== Proteins in formalin-fixed breast cancer tissue sections from human patients [1-238 of 1192] ==

Formalin-fixed, paraffin-embedded tumour sections from breast cancer patients with luminal or triple-negative disease were dewaxed and digested with trypsin on small spots placed directly on the tissue. Peptides were then extracted from each spot and identified by LC-MS/MS. Spots were chosen by histology to cover peripheral tumour, tumour core, in situ carcinoma, healthy breast tissue and intra-tumoral fibrosis, and all of these regions are combined here.

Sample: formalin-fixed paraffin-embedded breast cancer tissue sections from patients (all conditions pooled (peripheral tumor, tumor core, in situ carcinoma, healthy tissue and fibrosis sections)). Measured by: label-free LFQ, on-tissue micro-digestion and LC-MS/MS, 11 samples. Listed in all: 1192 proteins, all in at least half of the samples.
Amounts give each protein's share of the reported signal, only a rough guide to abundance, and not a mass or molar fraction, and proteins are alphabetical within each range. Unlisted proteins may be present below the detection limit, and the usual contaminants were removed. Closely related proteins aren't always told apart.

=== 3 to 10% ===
ACTG1/ACTB; ALB; COL1A1; COL1A2; COL6A3; VIM.

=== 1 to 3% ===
COL6A2; H2AC18/H2AC20; H2BC14/H2BC15/H2BC9/…; H3C15/H3-4/H3-3A/…; H4C1; KRT18; LMNA.

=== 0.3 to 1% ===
ACTN1; AHNAK; ALDOA; ANXA2/ANXA2P2; ANXA5; APOA1; BGN; C3; COL3A1.
COL6A1; EEF1A1P5/EEF1A1; ENO1; FGA; FLNA; FN1; GAPDH; GSN; H1-4.
HBA1; HBB; HNRNPA2B1; HSP90AA1; HSPA1B/HSPA1A; HSPA8; IGHA1; IGHG1; IGKC.
KRT19; KRT8; LUM; MYH9; PDIA3; PKM; PLEC; POSTN; PRDX1.
SERPINA1; TAGLN2; TF; TPI1; TUBA1B; TUBB; YWHAZ.

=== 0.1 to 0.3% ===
A2M; ACTC1/ACTA1; ACTN4; ANXA1; ATP5F1A; ATP5F1B; C4B; CALD1; CANX; CAPG; CFL1; CLTC; COL12A1; COL14A1; DCN; EEF2; FGB; FGG; FLNB; FTH1; H1-0; H1-5; HNRNPA1/HNRNPA1L2; HNRNPA3; HNRNPK; HNRNPM.
HNRNPU; HSP90AB1; HSP90B1; HSPA5; HSPB1; HSPD1; HSPG2; KRT7; LDHA; MSN; MYL12A/MYL12B; MYL6; NCL; NPM1; OGN; P4HB; PDIA4; PEBP1; PFN1; PGK1; PPIA; PRELP; RPL4; RPL6; S100A6; SFPQ.
TAGLN; TGFBI; TKT; TLN1; TNC; TPM3; TPM4; UBA1; UBA52/RPS27A/UBB/…; VCL; VCP; YWHAE.

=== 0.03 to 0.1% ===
ANXA4; ANXA6; APCS; APEX1; APOA2; APOA4; APOD; APOE; AZGP1; CAP1; CCT2.
CDC37; CKAP4; CLIC1; CLU; CNDP2; COL5A1; CP; CSRP1; CTSD; DDX17; DPYSL2.
DPYSL3; DSP; EIF4A1; EMILIN1; EZR; FASN; FBLN1; FBN1; FTL; GANAB; GDI2.
GPI; GSTP1; HLA-A; HMGB1/HMGB1P1; HMGN3/HMGN2; HNRNPC; HNRNPH1; HNRNPL; HP/HPR; HP1BP3; HSPA9.
IGHG2; IGHM; IGKV2-28/IGKV2-40/IGKV2D-28/…; IGLC3/IGLC2/IGLC6/…; ILF3; IQGAP1; ITIH1; ITIH2; KHDRBS1; KPNB1; LAP3.
LASP1; LCP1; LDHB; LGALS1; LMNB1; LMNB2; MACROH2A1; MAP4; MARCKS; MATR3; MDH2.
NONO; NUMA1; PABPC1; PCBP1; PDIA6; PGAM1/PGAM2; PHB1; PLIN1; PPIB; PRDX2; PTBP1.
RAN; RBMX; RPL13; RPL13A/RPL13AP3; RPL15; RPL18; RPL19; RPL26/RPL26L1; RPL5; RPL7; RPL7A.
RPL8; RPN1; RPS11; RPS12; RPS14; RPS18; RPS19; RPS3; RPS4X/RPS4Y1; RPS7; RPS8.
RPSA; RRBP1; S100A11; SERPINA3; SERPINH1; SET/SETSIP; SFN; SPTAN1; SPTBN1; TMSB4X; TPM1.
TUBB4B; TUFM; TYMP; VTN; WDR1; XRCC6; YBX1; YWHAB.

Vimentin, fibrillar collagens I and III, collagen VI, lumican, biglycan and periostin rank high, reflecting the connective-tissue stroma that makes up much of breast tissue and tumour fibrosis. Keratins 8, 18 and 19 mark the luminal-type epithelial and carcinoma cells. Albumin, haemoglobin, fibrinogen, transferrin and immunoglobulins come from blood and interstitial fluid retained in the fixed tissue.